# Neurospora crassa NCU07514 (Transcription factor hoxa13)

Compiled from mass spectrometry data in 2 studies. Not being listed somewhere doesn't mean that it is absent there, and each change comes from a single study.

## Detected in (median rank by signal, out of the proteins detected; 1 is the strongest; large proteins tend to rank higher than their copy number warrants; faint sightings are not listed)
- mycelium  no. 850 of 3600 (1 study)
- conidia  no. 910 of 3600 (1 study)
- cultured cells  no. 1600 of 3600 (1 study)